== Uroporphyrinogen decarboxylase (hemE), Streptomyces coelicolor ==

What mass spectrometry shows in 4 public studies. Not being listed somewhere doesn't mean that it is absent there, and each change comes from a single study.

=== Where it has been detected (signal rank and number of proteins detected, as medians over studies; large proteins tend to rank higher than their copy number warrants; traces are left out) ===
• cultured cells; no. 530 of 1900 (4 studies, 280 to 1400)

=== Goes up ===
• Streptomyces coelicolor colonies grown on SFM agar; strain 2H1I vs wild type: 2.7-fold (n=3)
• Streptomyces coelicolor colonies grown on SFM agar; strain 9H1A vs wild type: 2.5-fold (n=3)